## SLC25A24 Mitochondrial adenyl nucleotide antiporter SLC25A24, Homo sapiens (entries 1 to 276 of 1105)

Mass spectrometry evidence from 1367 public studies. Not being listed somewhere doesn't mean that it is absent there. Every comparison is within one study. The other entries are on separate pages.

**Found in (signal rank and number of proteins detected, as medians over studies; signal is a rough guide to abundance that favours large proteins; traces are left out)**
- N/TERT-1 keratinocytes: rank 160 of 6900 (1 study)
- proximal tubular epithelial cells: rank 170 of 6400 (1 study)
- intestinal organoid monolayers (Homo sapiens with microbial community): rank 170 of 6300 (1 study)
- RH36 cells: rank 140 of 4300 (1 study)
- MCF7 and T47D cells: rank 190 of 7400 (1 study)
- temporal artery: rank 170 of 4200 (1 study)
- THP-1 macrophages (Homo sapiens with Vaccinia virus): rank 220 of 7200 (1 study)
- bile duct: rank 190 of 4600 (1 study)
- DAOY cells: rank 220 of 5900 (2 studies, 67 to 370)
- fibroblasts (Homo sapiens with Human betaherpesvirus 5): rank 260 of 6900 (1 study)
- KM12 cells: rank 230 of 5500 (2 studies, 150 to 320)
- pericytes: rank 270 of 6500 (1 study)
- myospheres: rank 170 of 2500 (1 study)
- occipital artery: rank 230 of 4200 (1 study)
- iPSC-derived microglia: rank 260 of 4800 (4 studies, 100 to 390)
- SCaBER cells: rank 280 of 5400 (1 study)
- bladder cancer cell lines: rank 270 of 4900 (1 study)
- craniopharyngioma: rank 240 of 3600 (1 study)
- colon goblet cells: rank 330 of 6800 (1 study)
- adipose tissue mast cells: rank 220 of 3000 (1 study)
- nasal epithelium ALI culture (Homo sapiens with Severe acute respiratory syndrome coronavirus 2): rank 280 of 4300 (1 study)
- pericytes (Homo sapiens with Human immunodeficiency virus 1 with Severe acute respiratory syndrome coronavirus 2): rank 340 of 6500 (1 study)
- synovial membrane: rank 360 of 7000 (1 study)
- iPSC-derived macrophages: rank 290 of 4500 (4 studies, 190 to 370)
- OKF6/TERT1 cells: rank 280 of 4100 (1 study)
- SCC-25 cells: rank 250 of 3300 (1 study)
- placenta barrier model: rank 370 of 7000 (1 study)
- cervical squamous cell carcinoma cells: rank 350 of 6300 (1 study)
- skin tumor: rank 360 of 6500 (1 study)
- valve interstitial cells: rank 390 of 7600 (1 study)
- SNU-C5 cells (Homo sapiens with Escherichia coli): rank 420 of 9100 (1 study)
- astrocytes (Homo sapiens with Human immunodeficiency virus 1 with Severe acute respiratory syndrome coronavirus 2): rank 330 of 5600 (1 study)
- SNU-C5 cells: rank 400 of 8000 (1 study)
- HaCaT cells (Homo sapiens with Human alphaherpesvirus 1): rank 340 of 5800 (1 study)
- jejunal enterocytes: rank 360 of 6200 (1 study)
- BT-20 cells: rank 350 of 6000 (2 studies, 290 to 420)
- patient-derived tumoroids: rank 380 of 6600 (1 study)
- kidney tubular epithelial cells: rank 450 of 9200 (1 study)
- iPSC-derived neuronal cells: rank 410 of 7600 (1 study)
- pericytes (Homo sapiens with Severe acute respiratory syndrome coronavirus 2): rank 380 of 6500 (1 study)
- limbal epithelial stem cells: rank 300 of 4100 (1 study)
- head and neck squamous cell carcinoma tumor: rank 460 of 9200 (1 study)
- nasal epithelium ALI culture: rank 310 of 4300 (1 study)
- macrophages: rank 290 of 3600 (2 studies, 160 to 420)
- intestinal epithelial cell monolayers: rank 360 of 5500 (1 study)
- pleura: rank 360 of 5500 (1 study)
- LX-2 cells: rank 420 of 7300 (2 studies, 300 to 540)
- skin mast cells: rank 270 of 2900 (1 study)
- KM12L4a cells: rank 370 of 5600 (1 study)
- MCF7 cells: rank 320 of 4200 (34 studies, middle half 230 to 590)
- BPH1 cells: rank 200 of 1600 (1 study)
- MDA-MB-231-LM2 cells: rank 380 of 5600 (1 study)
- BT40 cells: rank 350 of 4600 (1 study)
- astrocytes (Homo sapiens with Severe acute respiratory syndrome coronavirus 2): rank 380 of 5600 (1 study)
- rectal cancer: rank 320 of 4000 (1 study)
- OECM-1 cells: rank 420 of 6700 (1 study)
- CHME3 cells: rank 320 of 3800 (1 study)
- KM12SM cells: rank 430 of 6700 (1 study)
- blood outgrowth endothelial cells: rank 480 of 8300 (1 study)
- induced hepatocytes: rank 410 of 5900 (1 study)
- KM12C cells: rank 440 of 6800 (1 study)
- RD cells: rank 480 of 7700 (2 studies, 240 to 710)
- LS180 cells: rank 560 of 11000 (1 study)
- pancreatic duct-like organoids: rank 390 of 5200 (2 studies, 110 to 670)
- transplanted colon organoids: rank 370 of 4700 (1 study)
- dermal microvascular endothelial cells: rank 450 of 6700 (2 studies, 360 to 530)
- fibroblasts: rank 410 of 5700 (6 studies, 320 to 750)
- EGI-1 cells: rank 420 of 5800 (1 study)
- fibroblasts (Homo sapiens with Murine respirovirus): rank 470 of 7300 (1 study)
- MFM223 and MDA-MB-231 cells: rank 460 of 6900 (1 study)
- iPSC-derived cardioids: rank 370 of 4600 (1 study)
- PSN1 cells: rank 530 of 8900 (1 study)
- low-grade serous ovarian carcinoma cell lines: rank 420 of 5500 (1 study)
- NCI-H838 cells: rank 320 of 3100 (1 study)
- Calu-3 cells: rank 500 of 7400 (2 studies, 250 to 740)
- mesangial cells: rank 480 of 6800 (1 study)
- neural stem cells: rank 530 of 8400 (2 studies, 530 to 540)
- iPSC-derived neural cells: rank 530 of 8300 (1 study)
- hCMEC/D3 cells: rank 430 of 5500 (2 studies, 380 to 480)
- HBLAK cells: rank 290 of 2400 (1 study)
- 1321N1 cells: rank 620 of 11000 (1 study)
- Calu-3 cells (Homo sapiens with Severe acute respiratory syndrome coronavirus 2): rank 510 of 7400 (4 studies, 350 to 750)
- iPSC-derived cardiac cells: rank 500 of 6800 (1 study)
- HFFF-TERT fibroblasts (Homo sapiens with Vaccinia virus): rank 500 of 6900 (2 studies, 310 to 680)
- JHOC-5 cells: rank 500 of 6900 (2 studies, 270 to 740)
- liver metastasis: rank 510 of 7000 (1 study)
- PEO1 cells: rank 480 of 6300 (1 study)
- SU.86.86 cells: rank 540 of 7900 (1 study)
- H441 cells: rank 540 of 7600 (3 studies, 520 to 1000)
- 1411H cells: rank 280 of 2100 (1 study)
- intervertebral disc (Homo sapiens with Mycobacterium tuberculosis): rank 230 of 1400 (1 study)
- RD cells (Homo sapiens with Enterovirus A71): rank 320 of 2600 (1 study)
- iPSC-derived myoblasts: rank 480 of 5700 (1 study)
- kidney endothelial cells: rank 590 of 8500 (1 study)
- liver endothelial cells: rank 590 of 8400 (1 study)
- iris: rank 340 of 2800 (1 study)
- colorectal adenoma: rank 470 of 5200 (2 studies, 390 to 550)
- iPSC-derived dopaminergic neurons: rank 610 of 8800 (1 study)
- gastric tumor tissue immune cells: rank 260 of 1600 (1 study)
- HFFF-TERT fibroblasts: rank 540 of 6900 (2 studies, 340 to 750)
- endometrium: rank 420 of 4000 (1 study)
- lung endothelial cells: rank 610 of 8500 (1 study)
- ovarian clear cell carcinoma cells: rank 520 of 6100 (1 study)
- monocyte-derived macrophages: rank 420 of 3900 (10 studies, middle half 260 to 620)
- HFFF2 cells: rank 550 of 6700 (1 study)
- BT-549 cells: rank 570 of 7000 (3 studies, 320 to 1000)
- organotypic epidermis: rank 560 of 6700 (1 study)
- LPS141 cells: rank 560 of 6600 (1 study)
- AGS cells: rank 500 of 5300 (3 studies, 420 to 610)
- AML blasts: rank 520 of 5800 (2 studies, 310 to 740)
- giant cell tumor of bone cells: rank 580 of 7000 (1 study)
- GP2d cells: rank 550 of 6200 (1 study)
- SaOS-2 cells: rank 510 of 5400 (2 studies, 240 to 790)
- nasal mucosa: rank 440 of 4000 (1 study)
- breast cell lines: rank 340 of 2300 (1 study)
- triple-negative breast cancer cells: rank 340 of 2300 (1 study)
- enteroids: rank 570 of 6300 (1 study)
- iPSC-derived endothelial cells: rank 590 of 6700 (1 study)
- CD4+ CAR-T cells: rank 510 of 5100 (1 study)
- A431 cells: rank 570 of 6200 (4 studies, 390 to 1200)
- prostate cancer cells: rank 620 of 7100 (3 studies, 310 to 2500)
- jejunal mucosa: rank 590 of 6400 (1 study)
- SiHa cells (Homo sapiens with Human papillomavirus type 16): rank 460 of 3900 (1 study)
- jejunal enteroids: rank 610 of 6700 (1 study)
- endothelial colony forming cells: rank 680 of 8300 (1 study)
- OVCAR-8 cells: rank 580 of 6000 (3 studies, 410 to 990)
- monocytes (Homo sapiens with Zika virus): rank 400 of 2800 (1 study)
- breast tumor: rank 480 of 4100 (7 studies, 310 to 950)
- pancreatic islets: rank 520 of 4700 (3 studies, 490 to 1400)
- Hs 578T cells: rank 580 of 5800 (1 study)
- OE33 cells: rank 520 of 4600 (2 studies, 390 to 650)
- GAMG cells: rank 640 of 7000 (2 studies, 520 to 760)
- Panc 10.05 cells: rank 580 of 5500 (1 study)
- HFF-1 cells (Homo sapiens with Human betaherpesvirus 5): rank 560 of 5100 (1 study)
- tumor-associated macrophages: rank 540 of 4700 (2 studies, 410 to 660)
- LS1034 cells: rank 700 of 7900 (1 study)
- DKFZ-BT40 cells: rank 600 of 5600 (1 study)
- brain endothelial cells: rank 740 of 8500 (1 study)
- JJN-3 cells: rank 740 of 8400 (1 study)
- acute myeloid leukemia cells: rank 530 of 4300 (1 study)
- osteosarcoma cells: rank 680 of 7100 (1 study)
- ARPE-19 cells: rank 660 of 6600 (2 studies, 400 to 920)
- cardiac endothelial cells: rank 750 of 8400 (1 study)
- adrenal gland: rank 650 of 6300 (3 studies, 430 to 1100)
- urothelial tumor cells: rank 500 of 3700 (1 study)
- NCI-H1568 cells: rank 690 of 7200 (1 study)
- MDA-MB-231 cells: rank 540 of 4300 (36 studies, middle half 440 to 800)
- thoracic aorta: rank 680 of 6800 (1 study)
- microglia: rank 700 of 7200 (1 study)
- leukemic stem/progenitor cells: rank 730 of 7800 (1 study)
- cultured cancer cells: rank 760 of 8300 (1 study)
- urothelial tumoroids: rank 510 of 3800 (1 study)
- PNT1A cells: rank 610 of 5300 (1 study)
- small airway: rank 430 of 2600 (1 study)
- KURAMOCHI cells: rank 600 of 5100 (1 study)
- A1847 cells: rank 560 of 4400 (1 study)
- SNU-423 cells: rank 690 of 6600 (1 study)
- 143B cells: rank 570 of 4500 (1 study)
- regulatory T cells: rank 480 of 3100 (1 study)
- NCI-H23 cells: rank 670 of 6100 (2 studies, 410 to 920)
- iPSC-derived cardiomyocytes: rank 580 of 4600 (8 studies, middle half 560 to 690)
- peripheral blood mononuclear cells: rank 660 of 5900 (5 studies, 370 to 890)
- stem cell-derived islets: rank 590 of 4700 (1 study)
- BLM cells: rank 760 of 7700 (1 study)
- pancreatic tumor epithelium: rank 480 of 3200 (1 study)
- EBC-1 cells: rank 610 of 5000 (2 studies, 120 to 1100)
- glioblastoma stem cells: rank 470 of 2900 (2 studies, 260 to 680)
- glioma stem cells: rank 730 of 7000 (3 studies, 670 to 2500)
- ovarian tumor: rank 750 of 7300 (3 studies, 600 to 870)
- iPSC-derived neurons: rank 720 of 6800 (6 studies, 370 to 2500)
- trophectoderm stem cells: rank 480 of 3000 (1 study)
- SK-MEL-2 cells: rank 720 of 6600 (1 study)
- HSMM-C3 cells: rank 570 of 4100 (1 study)
- luminal progenitor cells: rank 680 of 5800 (1 study)
- ileum: rank 540 of 3500 (1 study)
- CD8+ CAR-T cells: rank 720 of 6400 (1 study)
- gastric tumor tissue: rank 350 of 1500 (1 study)
- THP-1 macrophages: rank 620 of 4800 (9 studies, middle half 410 to 810)
- terminal ileum: rank 350 of 1500 (1 study)
- monocytes: rank 490 of 2900 (4 studies, 320 to 890)
- stem cell-derived cardiomyocyte aggregates: rank 570 of 4000 (1 study)
- osteoblasts: rank 770 of 7100 (1 study)
- peripheral blood AML blasts: rank 680 of 5500 (1 study)
- gastric cancer cell lines: rank 790 of 7500 (1 study)
- HPNE cells: rank 640 of 4900 (1 study)
- MEG-01 cells: rank 780 of 7300 (2 studies, 580 to 990)
- MCF7-TR cells: rank 330 of 1300 (1 study)
- CD4+CCR6+ T cells: rank 650 of 5000 (1 study)
- chronic lymphocytic leukemia cells: rank 570 of 3800 (3 studies, 400 to 600)
- dermis: rank 460 of 2500 (2 studies, 260 to 670)
- SK-N-BE(2) cells: rank 690 of 5600 (1 study)
- mobilized peripheral blood CD34+ cells: rank 850 of 8300 (1 study)
- HFFF-TERT fibroblasts (Homo sapiens with human cytomegalovirus): rank 710 of 5800 (1 study)
- pancreatic stellate cells: rank 610 of 4200 (1 study)
- epidermal keratinocytes: rank 550 of 3400 (2 studies, 380 to 720)
- VM-Cub-1 cells: rank 460 of 2400 (1 study)
- colon organoids: rank 700 of 5400 (2 studies, 680 to 730)
- B cells: rank 510 of 2900 (3 studies, 130 to 720)
- amniotic fluid cells: rank 500 of 2700 (1 study)
- gingival fibroblasts (Homo sapiens with Human alphaherpesvirus 1): rank 690 of 5200 (1 study)
- KMS-34 cells: rank 660 of 4700 (1 study)
- RMG-1 cells: rank 480 of 2500 (1 study)
- HPAF-II cells: rank 500 of 2700 (3 studies, 360 to 540)
- mature monocyte-derived dendritic cells (Homo sapiens with human herpesvirus 1): rank 590 of 3800 (1 study)
- HFFF-TERT fibroblasts (Homo sapiens with Human betaherpesvirus 5): rank 810 of 7000 (2 studies, 490 to 1100)
- hepatic stellate cells: rank 780 of 6400 (1 study)
- HCC1937 cells: rank 620 of 4100 (1 study)
- colon mucosa: rank 590 of 3700 (4 studies, 540 to 760)
- SF188 cells: rank 510 of 2800 (1 study)
- liver sinusoidal endothelial cells: rank 810 of 6800 (1 study)
- monocyte-derived mature dendritic cells: rank 610 of 3900 (1 study)
- gastric tumor stroma: rank 380 of 1500 (1 study)
- SK-MEL-28 cells: rank 820 of 7000 (2 studies, 780 to 860)
- mature monocyte-derived dendritic cells: rank 610 of 3800 (1 study)
- internal thoracic artery endothelial cells: rank 540 of 3000 (1 study)
- astrocytes: rank 620 of 4000 (3 studies, 440 to 1400)
- PL45 cells: rank 490 of 2500 (1 study)
- T-ALL cells: rank 850 of 7500 (1 study)
- CuFi-5 cells: rank 600 of 3700 (1 study)
- monocyte-derived mature dendritic cells (Homo sapiens with Human alphaherpesvirus 2): rank 620 of 3900 (1 study)
- articular chondrocytes: rank 840 of 7200 (1 study)
- fibroblasts (Homo sapiens with human cytomegalovirus): rank 810 of 6600 (1 study)
- pancreatic stroma: rank 730 of 5300 (1 study)
- A549-hACE2 cells: rank 820 of 6700 (1 study)
- honeycomb cyst airway: rank 590 of 3500 (1 study)
- EA.hy926 cells: rank 890 of 7900 (2 studies, 770 to 1000)
- CD4+ T cells: rank 880 of 7700 (3 studies, 520 to 1300)
- OE19 cells: rank 570 of 3200 (1 study)
- tumor pericytes: rank 750 of 5600 (1 study)
- CD8+ T cell clones: rank 540 of 2800 (1 study)
- SKOV3-IP1 cells: rank 800 of 6300 (1 study)
- exocrine pancreas: rank 770 of 5800 (2 studies, 630 to 910)
- hepatocyte-like cells: rank 580 of 3300 (1 study)
- A549-hACE2 cells (Homo sapiens with Severe acute respiratory syndrome coronavirus 2): rank 840 of 6700 (1 study)
- sonicate fluid: rank 540 of 2700 (1 study)
- cultured adipocytes: rank 790 of 6000 (1 study)
- renal proximal tubular epithelial cells: rank 890 of 7500 (1 study)
- skin-derived mast cells: rank 660 of 4100 (1 study)
- aortic smooth muscle cells: rank 750 of 5300 (1 study)
- pancreatic tumor: rank 740 of 5100 (4 studies, 500 to 800)
- bone marrow mesenchymal stromal cells: rank 720 of 4800 (2 studies, 690 to 760)
- peripheral blood leukemia cells: rank 780 of 5600 (3 studies, 720 to 910)
- urothelial cells: rank 900 of 7500 (1 study)
- adipocytes: rank 640 of 3700 (2 studies, 560 to 720)
- naive B cells: rank 600 of 3300 (2 studies, 450 to 760)
- cancer-associated fibroblasts: rank 860 of 6700 (2 studies, 510 to 1200)
- air-liquid interface bronchial epithelial cultures (Homo sapiens with Rhinovirus C): rank 460 of 1900 (1 study)
- keratinocytes: rank 670 of 4100 (6 studies, 540 to 920)
- monocyte-derived mature dendritic cells (Homo sapiens with Human alphaherpesvirus 1): rank 660 of 3900 (1 study)
- retinal pigment epithelium: rank 890 of 7100 (1 study)
- colorectal cancer organoids: rank 720 of 4600 (4 studies, 330 to 1100)
- thyroid gland: rank 670 of 4000 (3 studies, 640 to 680)
- colon: rank 700 of 4300 (9 studies, middle half 490 to 770)
- Tig120 fibroblasts: rank 630 of 3500 (1 study)
- colorectal tumor: rank 680 of 4000 (5 studies, 390 to 1100)
- HaCaT cells: rank 540 of 2500 (9 studies, middle half 490 to 920)
- bone marrow mesenchymal stem cells: rank 680 of 4000 (3 studies, 460 to 860)
- NT2-D1 cells: rank 750 of 4800 (1 study)
- urothelial cells (Homo sapiens with BK polyomavirus): rank 940 of 7500 (1 study)
- SK-N-BE(2) cells (Homo sapiens with Human alphaherpesvirus 3): rank 810 of 5600 (1 study)
- renal proximal tubular epithelial cells (Homo sapiens with BK polyomavirus): rank 940 of 7500 (1 study)
- HGEK-16 gingival keratinocytes (Homo sapiens with Aggregatibacter actinomycetemcomitans): rank 630 of 3300 (1 study)
- memory T cells: rank 810 of 5500 (1 study)
- IMR-90 cells: rank 950 of 7500 (1 study)
- neutrophils: rank 610 of 3100 (4 studies, 520 to 900)
- HGEK-16 gingival keratinocytes (Homo sapiens with Aggregatibacter aphrophilus): rank 640 of 3300 (1 study)
- IGROV1 cells: rank 800 of 5200 (1 study)
- H1299 cells: rank 950 of 7300 (3 studies, 850 to 2200)
- skin organoid epidermis: rank 940 of 7100 (1 study)
- interventricular septum: rank 820 of 5400 (1 study)
- HFFF2 cells (Homo sapiens with Human betaherpesvirus 5): rank 920 of 6800 (1 study)
- THP-1 cells (Homo sapiens with Semliki Forest virus): rank 790 of 4900 (1 study)
- blood neutrophils: rank 660 of 3500 (10 studies, middle half 510 to 840)
- iPSC-derived midbrain dopaminergic neurons: rank 930 of 6800 (2 studies, 900 to 950)
- MDA-MB-468 cells: rank 840 of 5600 (5 studies, 590 to 1100)
- HLE-B3 cells: rank 770 of 4600 (1 study)